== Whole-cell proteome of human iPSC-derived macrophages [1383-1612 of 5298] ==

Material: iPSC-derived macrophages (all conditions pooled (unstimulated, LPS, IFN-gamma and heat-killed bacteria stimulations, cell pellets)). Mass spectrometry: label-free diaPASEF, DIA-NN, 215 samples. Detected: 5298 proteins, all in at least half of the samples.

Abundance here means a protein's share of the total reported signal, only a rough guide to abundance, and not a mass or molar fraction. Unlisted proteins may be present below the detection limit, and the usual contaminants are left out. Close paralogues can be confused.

- UQCRQ, Cytochrome b-c1 complex subunit 8 [O14949]: 120 ppm
- ATXN2L, Ataxin-2-like protein [Q8WWM7]: 120 ppm
- FAHD1, Oxaloacetate tautomerase FAHD1, mitochondrial [Q6P587]: 120 ppm
- PPIF, Peptidyl-prolyl cis-trans isomerase F, mitochondrial [P30405]: 120 ppm, seen in 211 of 215
- RTN3, Reticulon-3 [O95197]: 120 ppm, seen in 203 of 215
- PLOD3, Multifunctional procollagen lysine hydroxylase and glycosyltransferase LH3 [O60568]: 120 ppm
- MCTS1, Malignant T-cell-amplified sequence 1 [Q9ULC4]: 120 ppm
- PLOD1, Procollagen-lysine,2-oxoglutarate 5-dioxygenase 1 [Q02809]: 120 ppm
- SRPRB, Signal recognition particle receptor subunit beta [Q9Y5M8]: 120 ppm
- CHORDC1, Cysteine and histidine-rich domain-containing protein 1 [Q9UHD1]: 120 ppm
- GORASP2, Golgi reassembly-stacking protein 2 [Q9H8Y8]: 120 ppm
- IL1RN, Interleukin-1 receptor antagonist protein [P18510]: 120 ppm, seen in 207 of 215
- HAGH, Hydroxyacylglutathione hydrolase, mitochondrial [Q16775]: 120 ppm
- UPF1, Regulator of nonsense transcripts 1 [Q92900]: 120 ppm
- HMGB2, High mobility group protein B2 [P26583]: 120 ppm, seen in 211 of 215
- FUBP3, Far upstream element-binding protein 3 [Q96I24]: 120 ppm
- CAPN2, Calpain-2 catalytic subunit [P17655]: 120 ppm
- NIBAN1, Protein Niban 1 [Q9BZQ8]: 120 ppm
- DHFR, Dihydrofolate reductase [P00374]: 120 ppm, seen in 213 of 215
- SLC67A1, Solute carrier family 67 member A1 [Q96BI1]: 120 ppm
- KPNA2, Importin subunit alpha-1 [P52292]: 120 ppm
- KCTD16, BTB/POZ domain-containing protein KCTD16 [Q68DU8]: 120 ppm, seen in 160 of 215
- AHCYL1, S-adenosylhomocysteine hydrolase-like protein 1 [O43865]: 120 ppm, seen in 207 of 215
- ATP6AP1, V-type proton ATPase subunit S1 [Q15904]: 120 ppm
- RAB13, Ras-related protein Rab-13 [P51153]: 120 ppm, seen in 205 of 215
- ACOT13, Acyl-coenzyme A thioesterase 13 [Q9NPJ3]: 120 ppm
- RAB5A, Ras-related protein Rab-5A [P20339]: 120 ppm
- TFRC, Transferrin receptor protein 1 [P02786]: 120 ppm
- DNAJB1, DnaJ homolog subfamily B member 1 [P25685]: 120 ppm
- MAPK3, Mitogen-activated protein kinase 3 [P27361]: 120 ppm
- SLC30A1, Proton-coupled zinc antiporter SLC30A1 [Q9Y6M5]: 120 ppm
- ZFYVE16, Zinc finger FYVE domain-containing protein 16 [Q7Z3T8]: 120 ppm
- PREX1, Phosphatidylinositol 3,4,5-trisphosphate-dependent Rac exchanger 1 protein [Q8TCU6]: 120 ppm, seen in 214 of 215
- TNS3, Tensin-3 [Q68CZ2]: 120 ppm
- FIP1L1, Pre-mRNA 3'-end-processing factor FIP1 [Q6UN15]: 120 ppm
- SNCA, Alpha-synuclein [P37840]: 120 ppm
- HDAC2, Histone deacetylase 2 [Q92769]: 120 ppm
- TARDBP, TAR DNA-binding protein 43 [Q13148]: 120 ppm
- NIPSNAP2, Protein NipSnap homolog 2 [O75323]: 120 ppm, seen in 204 of 215
- TBC1D9B, TBC1 domain family member 9B [Q66K14]: 120 ppm
- ITGB1, Integrin beta-1 [P05556]: 120 ppm
- BORCS5, BLOC-1-related complex subunit 5 [Q969J3]: 120 ppm
- DYNLL1, Dynein light chain 1, cytoplasmic [P63167]: 120 ppm, seen in 194 of 215
- PBDC1, Protein PBDC1 [Q9BVG4]: 110 ppm
- RSL1D1, Ribosomal L1 domain-containing protein 1 [O76021]: 110 ppm
- PIK3AP1, Phosphoinositide 3-kinase adapter protein 1 [Q6ZUJ8]: 110 ppm
- GLMP, Glycosylated lysosomal membrane protein [Q8WWB7]: 110 ppm
- TNC, Tenascin [P24821]: 110 ppm, seen in 207 of 215
- DNAJC8, DnaJ homolog subfamily C member 8 [O75937]: 110 ppm
- PPME1, Protein phosphatase methylesterase 1 [Q9Y570]: 110 ppm
- SYNE1, Nesprin-1 [Q8NF91]: 110 ppm
- NDUFA12, NADH dehydrogenase [ubiquinone] 1 alpha subcomplex subunit 12 [Q9UI09]: 110 ppm
- FLOT1, Flotillin-1 [O75955]: 110 ppm
- CA2, Carbonic anhydrase 2 [P00918]: 110 ppm
- MYH14, Myosin-14 [Q7Z406]: 110 ppm, seen in 191 of 215
- MTAP, S-methyl-5'-thioadenosine phosphorylase [Q13126]: 110 ppm
- SIGLEC1, Sialoadhesin [Q9BZZ2]: 110 ppm
- PCBD1, Pterin-4-alpha-carbinolamine dehydratase [P61457]: 110 ppm
- MT-ATP6, ATP synthase F(0) complex subunit a [P00846]: 110 ppm, seen in 210 of 215
- DNAJA1, DnaJ homolog subfamily A member 1 [P31689]: 110 ppm
- SACM1L, Phosphatidylinositol-3-phosphatase SAC1 [Q9NTJ5]: 110 ppm
- TTC1, Tetratricopeptide repeat protein 1 [Q99614]: 110 ppm
- KLC1, Kinesin light chain 1 [Q07866]: 110 ppm
- FXR1, RNA-binding protein FXR1 [P51114]: 110 ppm, seen in 206 of 215
- XPO1, Exportin-1 [O14980]: 110 ppm
- CDC123, Translation initiation factor eIF2 assembly protein [O75794]: 110 ppm
- P4HA1, Prolyl 4-hydroxylase subunit alpha-1 [P13674]: 110 ppm
- CD47, Leukocyte surface antigen CD47 [Q08722]: 110 ppm, seen in 213 of 215
- COMT, Catechol O-methyltransferase [P21964]: 110 ppm
- TIGAR, Fructose-2,6-bisphosphatase TIGAR [Q9NQ88]: 110 ppm
- SEC16A, Protein transport protein Sec16A [O15027]: 110 ppm
- VPS39, Vam6/Vps39-like protein [Q96JC1]: 110 ppm
- ATP13A1, Endoplasmic reticulum transmembrane helix translocase [Q9HD20]: 110 ppm
- PDLIM7, PDZ and LIM domain protein 7 [Q9NR12]: 110 ppm
- ABCF1, ATP-binding cassette sub-family F member 1 [Q8NE71]: 110 ppm
- SLC36A1, Proton-coupled amino acid transporter 1 [Q7Z2H8]: 110 ppm
- SH3GLB1, Endophilin-B1 [Q9Y371]: 110 ppm
- NEDD8, Ubiquitin-like protein NEDD8 [Q15843]: 110 ppm
- UQCR10, Cytochrome b-c1 complex subunit 9 [Q9UDW1]: 110 ppm
- PON2, Serum paraoxonase/arylesterase 2 [Q15165]: 110 ppm
- TUBG1, Tubulin gamma-1 chain [P23258]: 110 ppm
- HK3, Hexokinase-3 [P52790]: 110 ppm
- ECI1, Enoyl-CoA delta isomerase 1, mitochondrial [P42126]: 110 ppm
- DCTN4, Dynactin subunit 4 [Q9UJW0]: 110 ppm
- TMED7, Transmembrane emp24 domain-containing protein 7 [Q9Y3B3]: 110 ppm, seen in 213 of 215
- RTF1, RNA polymerase-associated protein RTF1 homolog [Q92541]: 110 ppm, seen in 189 of 215
- FUNDC2, FUN14 domain-containing protein 2 [Q9BWH2]: 110 ppm, seen in 192 of 215
- PLEKHM2, Pleckstrin homology domain-containing family M member 2 [Q8IWE5]: 110 ppm, seen in 201 of 215
- GALC, Galactocerebrosidase [P54803]: 110 ppm, seen in 214 of 215
- PMVK, Phosphomevalonate kinase [Q15126]: 110 ppm, seen in 214 of 215
- PPIP5K2, Inositol hexakisphosphate and diphosphoinositol-pentakisphosphate kinase 2 [O43314]: 110 ppm
- LIMA1, LIM domain and actin-binding protein 1 [Q9UHB6]: 110 ppm
- COPS7B, COP9 signalosome complex subunit 7b [Q9H9Q2]: 110 ppm, seen in 206 of 215
- SUCLA2, Succinate--CoA ligase [ADP-forming] subunit beta, mitochondrial [Q9P2R7]: 110 ppm
- FPR1, fMet-Leu-Phe receptor [P21462]: 110 ppm, seen in 214 of 215
- PRAM1, PML-RARA-regulated adapter molecule 1 [Q96QH2]: 110 ppm, seen in 203 of 215
- UBE2O, (E3-independent) E2 ubiquitin-conjugating enzyme [Q9C0C9]: 110 ppm
- RABGGTA, Geranylgeranyl transferase type-2 subunit alpha [Q92696]: 110 ppm
- SNRPGP15, Putative small nuclear ribonucleoprotein G-like protein 15 [A8MWD9]: 110 ppm, seen in 206 of 215
- AMDHD2, N-acetylglucosamine-6-phosphate deacetylase [Q9Y303]: 110 ppm
- TBCB, Tubulin-folding cofactor B [Q99426]: 110 ppm
- EDC4, Enhancer of mRNA-decapping protein 4 [Q6P2E9]: 110 ppm
- MAP2K2, Dual specificity mitogen-activated protein kinase kinase 2 [P36507]: 110 ppm
- IGF2R, Cation-independent mannose-6-phosphate receptor [P11717]: 110 ppm
- NAPRT, Nicotinate phosphoribosyltransferase [Q6XQN6]: 110 ppm
- ARHGAP45, Rho GTPase-activating protein 45 [Q92619]: 110 ppm
- THOP1, Thimet oligopeptidase [P52888]: 110 ppm
- USP9X, Ubiquitin carboxyl-terminal hydrolase 9X [Q93008]: 110 ppm
- VCL, Vinculin [P18206]: 110 ppm, seen in 213 of 215
- SLC12A9, Solute carrier family 12 member 9 [Q9BXP2]: 110 ppm
- WASH6P, WAS protein family homolog 6 [Q9NQA3]: 110 ppm
- SLC27A1, Long-chain fatty acid transport protein 1 [Q6PCB7]: 110 ppm
- RNF130, E3 ubiquitin-protein ligase RNF130 [Q86XS8]: 110 ppm, seen in 183 of 215
- AP2B1, AP-2 complex subunit beta [P63010]: 110 ppm
- GIT2, ARF GTPase-activating protein GIT2 [Q14161]: 110 ppm
- PABPN1, Polyadenylate-binding protein 2 [Q86U42]: 110 ppm
- SEC23IP, SEC23-interacting protein [Q9Y6Y8]: 110 ppm
- CYBA, Cytochrome b-245 light chain [P13498]: 110 ppm, seen in 199 of 215
- PRKCB, Protein kinase C beta type [P05771]: 110 ppm, seen in 191 of 215
- SLC37A2, Glucose-6-phosphate exchanger SLC37A2 [Q8TED4]: 110 ppm, seen in 211 of 215
- PPP1CB, Serine/threonine-protein phosphatase PP1-beta catalytic subunit [P62140]: 110 ppm, seen in 214 of 215
- STAM, Signal transducing adapter molecule 1 [Q92783]: 110 ppm
- SUMO1, Small ubiquitin-related modifier 1 [P63165]: 110 ppm, seen in 176 of 215
- GGH, Gamma-glutamyl hydrolase [Q92820]: 110 ppm
- SMAP1, Stromal membrane-associated protein 1 [Q8IYB5]: 110 ppm
- STAT5A, Signal transducer and activator of transcription 5A [P42229]: 110 ppm, seen in 213 of 215
- NDUFA4, Cytochrome c oxidase subunit NDUFA4 [O00483]: 110 ppm, seen in 214 of 215
- DNAJC3, DnaJ homolog subfamily C member 3 [Q13217]: 110 ppm
- KPNA3, Importin subunit alpha-4 [O00505]: 110 ppm
- ERMP1, Endoplasmic reticulum metallopeptidase 1 [Q7Z2K6]: 110 ppm
- TPMT, Thiopurine S-methyltransferase [P51580]: 110 ppm
- PPID, Peptidyl-prolyl cis-trans isomerase D [Q08752]: 110 ppm
- DENR, Density-regulated protein [O43583]: 110 ppm, seen in 214 of 215
- PRKAG1, 5'-AMP-activated protein kinase subunit gamma-1 [P54619]: 110 ppm
- AK3, GTP:AMP phosphotransferase AK3, mitochondrial [Q9UIJ7]: 110 ppm, seen in 214 of 215
- DDX19B, ATP-dependent RNA helicase DDX19B [Q9UMR2]: 110 ppm, seen in 214 of 215
- IDO1, Indoleamine 2,3-dioxygenase 1 [P14902]: 110 ppm, seen in 123 of 215
- SMC1A, Structural maintenance of chromosomes protein 1A [Q14683]: 110 ppm
- STK24, Serine/threonine-protein kinase 24 [Q9Y6E0]: 110 ppm
- LAT2, Linker for activation of T-cells family member 2 [Q9GZY6]: 110 ppm
- SLC25A12, Electrogenic aspartate/glutamate antiporter SLC25A12, mitochondrial [O75746]: 110 ppm
- RPRD1B, Regulation of nuclear pre-mRNA domain-containing protein 1B [Q9NQG5]: 110 ppm
- EIF5, Eukaryotic translation initiation factor 5 [P55010]: 110 ppm
- PPIG, Peptidyl-prolyl cis-trans isomerase G [Q13427]: 100 ppm, seen in 214 of 215
- SF3A1, Splicing factor 3A subunit 1 [Q15459]: 100 ppm
- SNRNP200, U5 small nuclear ribonucleoprotein 200 kDa helicase [O75643]: 100 ppm
- FECH, Ferrochelatase, mitochondrial [P22830]: 100 ppm, seen in 213 of 215
- SP100, Nuclear autoantigen Sp-100 [P23497]: 100 ppm
- DNM3, Dynamin-3 [Q9UQ16]: 100 ppm, seen in 211 of 215
- ARHGEF2, Rho guanine nucleotide exchange factor 2 [Q92974]: 100 ppm
- YME1L1, ATP-dependent zinc metalloprotease YME1L1 [Q96TA2]: 100 ppm, seen in 214 of 215
- SRP9, Signal recognition particle 9 kDa protein [P49458]: 100 ppm, seen in 212 of 215
- TAOK3, Serine/threonine-protein kinase TAO3 [Q9H2K8]: 100 ppm
- AAK1, AP2-associated protein kinase 1 [Q2M2I8]: 100 ppm
- EIF2AK2, Interferon-induced, double-stranded RNA-activated protein kinase [P19525]: 100 ppm
- SRSF9, Serine/arginine-rich splicing factor 9 [Q13242]: 100 ppm
- MAP4K4, Mitogen-activated protein kinase kinase kinase kinase 4 [O95819]: 100 ppm
- SRP54, Signal recognition particle subunit SRP54 [P61011]: 100 ppm
- TMX3, Protein disulfide-isomerase TMX3 [Q96JJ7]: 100 ppm
- H1-0, Histone H1.0 [P07305]: 100 ppm, seen in 190 of 215
- AP1S2, AP-1 complex subunit sigma-2 [P56377]: 100 ppm
- EIF2A, Eukaryotic translation initiation factor 2A [Q9BY44]: 100 ppm
- LPCAT2, Lysophosphatidylcholine acyltransferase 2 [Q7L5N7]: 100 ppm, seen in 209 of 215
- NUP62, Nuclear pore glycoprotein p62 [P37198]: 100 ppm
- LIMS1, LIM and senescent cell antigen-like-containing domain protein 1 [P48059]: 100 ppm, seen in 212 of 215
- ZNF207, BUB3-interacting and GLEBS motif-containing protein ZNF207 [O43670]: 100 ppm
- PRMT5, Protein arginine N-methyltransferase 5 [O14744]: 100 ppm
- SH3PXD2B, SH3 and PX domain-containing protein 2B [A1X283]: 100 ppm
- GNB4, Guanine nucleotide-binding protein subunit beta-4 [Q9HAV0]: 100 ppm, seen in 193 of 215
- RPS6KC1, Ribosomal protein S6 kinase delta-1 [Q96S38]: 100 ppm, seen in 181 of 215
- USO1, General vesicular transport factor p115 [O60763]: 100 ppm
- CSDE1, Cold shock domain-containing protein E1 [O75534]: 100 ppm
- TRADD, Tumor necrosis factor receptor type 1-associated DEATH domain protein [Q15628]: 100 ppm
- NUP214, Nuclear pore complex protein Nup214 [P35658]: 100 ppm
- PTPN11, Tyrosine-protein phosphatase non-receptor type 11 [Q06124]: 100 ppm
- TPR, Nucleoprotein TPR [P12270]: 100 ppm
- IARS1, Isoleucine--tRNA ligase, cytoplasmic [P41252]: 100 ppm
- RASA1, Ras GTPase-activating protein 1 [P20936]: 100 ppm
- GPRIN3, G protein-regulated inducer of neurite outgrowth 3 [Q6ZVF9]: 100 ppm
- SNX27, Sorting nexin-27 [Q96L92]: 100 ppm, seen in 214 of 215
- NAA15, N-alpha-acetyltransferase 15, NatA auxiliary subunit [Q9BXJ9]: 100 ppm
- CRK, Adapter molecule crk [P46108]: 100 ppm
- ADAM9, Disintegrin and metalloproteinase domain-containing protein 9 [Q13443]: 100 ppm, seen in 214 of 215
- COG7, Conserved oligomeric Golgi complex subunit 7 [P83436]: 100 ppm, seen in 209 of 215
- DAP3, Small ribosomal subunit protein mS29 [P51398]: 100 ppm
- NDUFA6, NADH dehydrogenase [ubiquinone] 1 alpha subcomplex subunit 6 [P56556]: 100 ppm
- PTGS2, Prostaglandin G/H synthase 2 [P35354]: 100 ppm, seen in 191 of 215
- SRP68, Signal recognition particle subunit SRP68 [Q9UHB9]: 100 ppm
- IPO5, Importin-5 [O00410]: 100 ppm
- MACF1, Microtubule-actin cross-linking factor 1, isoforms 1/2/3/4/5 [Q9UPN3]: 100 ppm
- CD163L1, Scavenger receptor cysteine-rich type 1 protein M160 [Q9NR16]: 100 ppm, seen in 204 of 215
- SKAP2, Src kinase-associated phosphoprotein 2 [O75563]: 100 ppm
- SLC25A41, Mitochondrial carrier protein SCaMC-3L [Q8N5S1]: 100 ppm, seen in 197 of 215
- OAT, Ornithine aminotransferase, mitochondrial [P04181]: 100 ppm
- RCC1, Regulator of chromosome condensation [P18754]: 100 ppm, seen in 209 of 215
- TKFC, Triokinase/FMN cyclase [Q3LXA3]: 100 ppm
- YKT6, Synaptobrevin homolog YKT6 [O15498]: 100 ppm
- ATP5MK, ATP synthase F(0) complex subunit k, mitochondrial [Q96IX5]: 100 ppm
- TOMM70, Mitochondrial import receptor subunit TOM70 [O94826]: 100 ppm, seen in 214 of 215
- ACAD9, Complex I assembly factor ACAD9, mitochondrial [Q9H845]: 100 ppm
- GMPPA, Mannose-1-phosphate guanylyltransferase regulatory subunit alpha [Q96IJ6]: 100 ppm
- RBM8A, RNA-binding protein 8A [Q9Y5S9]: 100 ppm, seen in 210 of 215
- DRAP1, Dr1-associated corepressor [Q14919]: 100 ppm
- ENSA, Alpha-endosulfine [O43768]: 100 ppm, seen in 214 of 215
- CPPED1, Serine/threonine-protein phosphatase CPPED1 [Q9BRF8]: 100 ppm
- PGM1, Phosphoglucomutase-1 [P36871]: 100 ppm
- GATD3, Glutamine amidotransferase-like class 1 domain-containing protein 3, mitochondrial [P0DPI2]: 100 ppm, seen in 212 of 215
- ABRAXAS2, BRISC complex subunit Abraxas 2 [Q15018]: 100 ppm
- BMP2K, BMP-2-inducible protein kinase [Q9NSY1]: 100 ppm
- GGCT, Gamma-glutamylcyclotransferase [O75223]: 100 ppm
- SYK, Tyrosine-protein kinase SYK [P43405]: 99 ppm
- VPS16, Vacuolar protein sorting-associated protein 16 homolog [Q9H269]: 99 ppm
- CZIB, CXXC motif containing zinc binding protein [Q9NWV4]: 99 ppm
- MYO18A, Unconventional myosin-XVIIIa [Q92614]: 99 ppm
- SRRT, Serrate RNA effector molecule homolog [Q9BXP5]: 99 ppm
- ITSN1, Intersectin-1 [Q15811]: 99 ppm
- GDAP2, Ganglioside-induced differentiation-associated protein 2 [Q9NXN4]: 99 ppm
- NUBP1, Cytosolic Fe-S cluster assembly factor NUBP1 [P53384]: 99 ppm
- FAHD2A, Oxaloacetate tautomerase FAHD2A, mitochondrial [Q96GK7]: 99 ppm
- RANGAP1, Ran GTPase-activating protein 1 [P46060]: 99 ppm
- Q6ZSR9, Uncharacterized protein FLJ45252: 99 ppm
- MBNL1, Muscleblind-like protein 1 [Q9NR56]: 98 ppm, seen in 208 of 215
- LAMTOR2, Ragulator complex protein LAMTOR2 [Q9Y2Q5]: 98 ppm, seen in 212 of 215
- WNK1, Serine/threonine-protein kinase WNK1 [Q9H4A3]: 98 ppm
- NUP93, Nuclear pore complex protein Nup93 [Q8N1F7]: 98 ppm
- ADAR, Double-stranded RNA-specific adenosine deaminase [P55265]: 98 ppm
- SSRP1, FACT complex subunit SSRP1 [Q08945]: 98 ppm
- NOP2, 28S rRNA (cytosine(4447)-C(5))-methyltransferase [P46087]: 98 ppm
- NOMO2, BOS complex subunit NOMO2 [Q5JPE7]: 98 ppm
- RAB5B, Ras-related protein Rab-5B [P61020]: 98 ppm